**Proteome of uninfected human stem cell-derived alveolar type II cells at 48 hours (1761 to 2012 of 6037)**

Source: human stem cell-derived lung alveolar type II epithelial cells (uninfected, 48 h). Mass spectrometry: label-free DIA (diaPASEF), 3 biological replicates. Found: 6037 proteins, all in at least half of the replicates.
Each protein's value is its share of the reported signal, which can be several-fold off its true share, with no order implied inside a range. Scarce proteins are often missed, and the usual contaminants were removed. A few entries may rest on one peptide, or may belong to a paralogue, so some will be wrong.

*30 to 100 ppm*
Symbol	Protein name
ABCE1	ATP-binding cassette sub-family E member 1
ABI1	Abl interactor 1
ACOX1	Peroxisomal acyl-coenzyme A oxidase 1
ACOX3	Peroxisomal acyl-coenzyme A oxidase 3
ADPGK	ADP-dependent glucokinase
AKR1C2	Aldo-keto reductase family 1 member C2
ALAD	Delta-aminolevulinic acid dehydratase
ALDH5A1	Succinate-semialdehyde dehydrogenase, mitochondrial
ALMS1	Centrosome-associated protein ALMS1
AMACR	Alpha-methylacyl-CoA racemase
AP1M2	AP-1 complex subunit mu-2
ARAP1	Arf-GAP with Rho-GAP domain, ANK repeat and PH domain-containing protein 1
ARL3	ADP-ribosylation factor-like protein 3
ARMC1	Armadillo repeat-containing protein 1
ARPC5L	Actin-related protein 2/3 complex subunit 5-like protein
ARPP19	cAMP-regulated phosphoprotein 19
ARRB1	Beta-arrestin-1
ASPH	Aspartyl/asparaginyl beta-hydroxylase
ATP2C1	Calcium-transporting ATPase type 2C member 1
ATP6AP2	Renin receptor
ATP9A	Probable phospholipid-transporting ATPase IIA
C1orf198	Uncharacterized protein C1orf198
CAMK2D	Calcium/calmodulin-dependent protein kinase type II subunit delta
CBX5	Chromobox protein homolog 5
CCAR1	Cell division cycle and apoptosis regulator protein 1
CCDC127	Coiled-coil domain-containing protein 127
CCN1	CCN family member 1
CCN2	CCN family member 2
CDKN2AIPNL	CDKN2AIP N-terminal-like protein
CELF1	CUGBP Elav-like family member 1
CHMP6	Charged multivesicular body protein 6
CIAPIN1	Anamorsin
CKAP5	Cytoskeleton-associated protein 5
CLPTM1	Putative lipid scramblase CLPTM1
CLPX	ATP-dependent clpX-like chaperone, mitochondrial
CNPY4	Protein canopy homolog 4
COL12A1	Collagen alpha-1(XII) chain
COL18A1	Collagen alpha-1(XVIII) chain
COL4A5	Collagen alpha-5(IV) chain
COPS8	COP9 signalosome complex subunit 8
COQ5	2-methoxy-6-polyprenyl-1,4-benzoquinol methylase, mitochondrial
COTL1	Coactosin-like protein
COX7C	Cytochrome c oxidase subunit 7C, mitochondrial
CP	Ceruloplasmin
CPOX	Oxygen-dependent coproporphyrinogen-III oxidase, mitochondrial
CTSL	Procathepsin L
CZIB	CXXC motif containing zinc binding protein
DCTN1	Dynactin subunit 1
DCTN3	Dynactin subunit 3
DDX28	Probable ATP-dependent RNA helicase DDX28
DDX46	Probable ATP-dependent RNA helicase DDX46
DENND4C	DENN domain-containing protein 4C
DHTKD1	2-oxoadipate dehydrogenase complex component E1
DIAPH1	Protein diaphanous homolog 1
DIS3	Exosome complex exonuclease RRP44
DNAJC8	DnaJ homolog subfamily C member 8
DPM1	Dolichol-phosphate mannosyltransferase subunit 1
DPM3	Dolichol-phosphate mannosyltransferase subunit 3
DTYMK	Thymidylate kinase
EFCAB14	EF-hand calcium-binding domain-containing protein 14
EFHD2	EF-hand domain-containing protein D2
EIF2A	Eukaryotic translation initiation factor 2A
EMC3	ER membrane protein complex subunit 3
ENSA	Alpha-endosulfine
EPHB3	Ephrin type-B receptor 3
ERLEC1	Endoplasmic reticulum lectin 1
ESAM	Endothelial cell-selective adhesion molecule
ESRP1	Epithelial splicing regulatory protein 1
ESRP2	Epithelial splicing regulatory protein 2
ETF1	Eukaryotic peptide chain release factor subunit 1
EXOC5	Exocyst complex component 5
EXOSC9	Exosome complex component RRP45
FAM50A	Protein FAM50A
FARSA	Phenylalanine--tRNA ligase alpha subunit
FASTKD5	FAST kinase domain-containing protein 5, mitochondrial
FIP1L1	Pre-mRNA 3'-end-processing factor FIP1
FUT8	Alpha-(1,6)-fucosyltransferase
FYCO1	FYVE and coiled-coil domain-containing protein 1
GALNT1	Polypeptide N-acetylgalactosaminyltransferase 1
GFPT1	Glutamine--fructose-6-phosphate aminotransferase [isomerizing] 1
GOLGA2	Golgin subfamily A member 2
GOLM2	Protein GOLM2
GPC4	Glypican-4
GRB2	Growth factor receptor-bound protein 2
GSPT1	Eukaryotic peptide chain release factor GTP-binding subunit ERF3A
GTF2F1	General transcription factor IIF subunit 1
GTPBP4	GTP-binding protein 4
HAGH	Hydroxyacylglutathione hydrolase, mitochondrial
HARS1	Histidine--tRNA ligase, cytoplasmic
HCCS	Holocytochrome c-type synthase
HCFC1	Host cell factor 1
HGS	Hepatocyte growth factor-regulated tyrosine kinase substrate
HIP1R	Huntingtin-interacting protein 1-related protein
HMG20A	High mobility group protein 20A
HMGN1	Non-histone chromosomal protein HMG-14
HOPX	Homeodomain-only protein
HPCAL1/HPCA	Hippocalcin-like protein 1
HSD17B12	Very-long-chain 3-oxoacyl-CoA reductase
HSPA6	Heat shock 70 kDa protein 6
HSPG2	Basement membrane-specific heparan sulfate proteoglycan core protein
IARS1	Isoleucine--tRNA ligase, cytoplasmic
IDH3B	Isocitrate dehydrogenase [NAD] subunit beta, mitochondrial
IGBP1	Immunoglobulin-binding protein 1
IGFBP2	Insulin-like growth factor-binding protein 2
IKBIP	Inhibitor of nuclear factor kappa-B kinase-interacting protein
ILVBL	2-hydroxyacyl-CoA lyase 2
IRGQ	Immunity-related GTPase family Q protein
LAMB1	Laminin subunit beta-1
LGMN	Legumain
LLGL2	LLGL scribble cell polarity complex component 2
LNPK	Endoplasmic reticulum junction formation protein lunapark
LRATD2	Protein LRATD2
LRRC47	Leucine-rich repeat-containing protein 47
LYRM7	Complex III assembly factor LYRM7
MAGEC3	Melanoma-associated antigen C3
MAK16	Protein MAK16 homolog
MAL2	Protein MAL2
MAPK13	Mitogen-activated protein kinase 13
MAPRE2	Microtubule-associated protein RP/EB family member 2
MFGE8	Lactadherin
MGST3	Glutathione S-transferase 3, mitochondrial
MISP	Mitotic interactor and substrate of PLK1
MMAB	Corrinoid adenosyltransferase MMAB
MMGT1	ER membrane protein complex subunit 5
MMP14	Matrix metalloproteinase-14
MPRIP	Myosin phosphatase Rho-interacting protein
MRE11	Double-strand break repair protein MRE11
MRPL14	Large ribosomal subunit protein uL14m
MRPL23	Large ribosomal subunit protein uL23m
MRPL39	Large ribosomal subunit protein mL39
MRPL48	Large ribosomal subunit protein mL48
MRPL54	Large ribosomal subunit protein mL54
MRPS21	Small ribosomal subunit protein bS21m
MRPS26	Small ribosomal subunit protein mS26
MRPS6	Small ribosomal subunit protein bS6m
MTREX	Exosome RNA helicase MTR4
MX1	Interferon-induced GTP-binding protein Mx1
NADK2	NAD kinase 2, mitochondrial
NAGK	N-acetyl-D-glucosamine kinase
NCKAP1	Nck-associated protein 1
NCLN	BOS complex subunit NCLN
NCOA5	Nuclear receptor coactivator 5
NDC1	Nucleoporin NDC1
NDUFAB1	Acyl carrier protein, mitochondrial
NDUFB2	NADH dehydrogenase [ubiquinone] 1 beta subcomplex subunit 2, mitochondrial
NIBAN1	Protein Niban 1
NIFK	MKI67 FHA domain-interacting nucleolar phosphoprotein
NME3	Nucleoside diphosphate kinase 3
NPM3	Nucleoplasmin-3
NUDT14	Uridine diphosphate glucose pyrophosphatase NUDT14
NUDT19	Acyl-coenzyme A diphosphatase NUDT19
NUP88	Nuclear pore complex protein Nup88
NYX	Nyctalopin
OGA	Protein O-GlcNAcase
OS9	Protein OS-9
OSGEP	tRNA N6-adenosine threonylcarbamoyltransferase
P2RX4	P2X purinoceptor 4
PACSIN3	Protein kinase C and casein kinase substrate in neurons protein 3
PATL1	Protein PAT1 homolog 1
PDCD5	Programmed cell death protein 5
PDF	Peptide deformylase, mitochondrial
PFDN4	Prefoldin subunit 4
PGM3	Phosphoacetylglucosamine mutase
PIGT	GPI-anchor transamidase component PIGT
PIK3AP1	Phosphoinositide 3-kinase adapter protein 1
PIP4K2C	Phosphatidylinositol 5-phosphate 4-kinase type-2 gamma
POLG	DNA polymerase subunit gamma-1
POLR2A	DNA-directed RNA polymerase II subunit RPB1
PPP6R3	Serine/threonine-protein phosphatase 6 regulatory subunit 3
PRKRA	Interferon-inducible double-stranded RNA-dependent protein kinase activator A
PROS1	Vitamin K-dependent protein S
PRPF19	Pre-mRNA-processing factor 19
PRPF31	U4/U6 small nuclear ribonucleoprotein Prp31
PSMD12	26S proteasome non-ATPase regulatory subunit 12
PSMD14	26S proteasome non-ATPase regulatory subunit 14
PSMD5	26S proteasome non-ATPase regulatory subunit 5
PTBP3	Polypyrimidine tract-binding protein 3
PTMA	Prothymosin alpha
PTPN11	Tyrosine-protein phosphatase non-receptor type 11
RAB22A	Ras-related protein Rab-22A
RAB23	Ras-related protein Rab-23
RABL6	Rab-like protein 6
RALA	Ras-related protein Ral-A
RALB	Ras-related protein Ral-B
RBM12	RNA-binding protein 12
RBM39	RNA-binding protein 39
RBM4	RNA-binding protein 4
RBM8A	RNA-binding protein 8A
RBX1	E3 ubiquitin-protein ligase RBX1
RETREG3	Reticulophagy regulator 3
RNASET2	Ribonuclease T2
RPL21	Large ribosomal subunit protein eL21
RPUSD3	Mitochondrial mRNA pseudouridine synthase RPUSD3
RTF1	RNA polymerase-associated protein RTF1 homolog
S100A10	Protein S100-A10
SCAMP3	Secretory carrier-associated membrane protein 3
SCD	Stearoyl-CoA desaturase
SCYL1	N-terminal kinase-like protein
SDCBP	Syntenin-1
SEC16A	Protein transport protein Sec16A
SEC23IP	SEC23-interacting protein
SEC24D	Protein transport protein Sec24D
SEL1L	Protein sel-1 homolog 1
SEPTIN11	Septin-11
SERBP1	SERPINE1 mRNA-binding protein 1
SIRT5	NAD-dependent protein deacylase sirtuin-5, mitochondrial
SLC12A9	Solute carrier family 12 member 9
SLC20A2	Sodium-dependent phosphate transporter 2
SLC25A10	Mitochondrial dicarboxylate carrier
SLC25A11	Mitochondrial 2-oxoglutarate/malate carrier protein
SLC30A9	Proton-coupled zinc antiporter SLC30A9, mitochondrial
SLC35B2	Adenosine 3'-phospho 5'-phosphosulfate transporter 1
SLTM	SAFB-like transcription modulator
SMARCE1	SWI/SNF-related matrix-associated actin-dependent regulator of chromatin subfamily E member 1
SMC3	Structural maintenance of chromosomes protein 3
SMPD1	Sphingomyelin phosphodiesterase
SNAPIN	SNARE-associated protein Snapin
SNRPE	Small nuclear ribonucleoprotein E
SNX4	Sorting nexin-4
SPTLC1	Serine palmitoyltransferase 1
SRR	Serine racemase
STT3A	Dolichyl-diphosphooligosaccharide--protein glycosyltransferase subunit STT3A
SUN2	SUN domain-containing protein 2
TARS1	Threonine--tRNA ligase 1, cytoplasmic
TBL2	Transducin beta-like protein 2
THBS1	Thrombospondin-1
THUMPD1	THUMP domain-containing protein 1
TIAL1	Nucleolysin TIAR
TMEM179B	Transmembrane protein 179B
TOMM6	Mitochondrial import receptor subunit TOM6 homolog
TRIM2	Tripartite motif-containing protein 2
TRPC6	Short transient receptor potential channel 6
TSPAN14	Tetraspanin-14
TSPAN3	Tetraspanin-3
TUBB8	Tubulin beta-8 chain
UBA6	Ubiquitin-like modifier-activating enzyme 6
UBE2H	Ubiquitin-conjugating enzyme E2 H
UBE2I	SUMO-conjugating enzyme UBC9
UBQLN2	Ubiquilin-2
UFC1	Ubiquitin-fold modifier-conjugating enzyme 1
UFL1	E3 UFM1-protein ligase 1
UNC13B	Protein unc-13 homolog B
UTRN	Utrophin
VAC14	Protein VAC14 homolog
VPS13C	Intermembrane lipid transfer protein VPS13C
VTA1	Vacuolar protein sorting-associated protein VTA1 homolog
WNK1	Serine/threonine-protein kinase WNK1
XPNPEP1	Xaa-Pro aminopeptidase 1
XPNPEP3	Xaa-Pro aminopeptidase 3
YKT6	Synaptobrevin homolog YKT6
ZCCHC8	Zinc finger CCHC domain-containing protein 8
ZFPL1	Zinc finger protein-like 1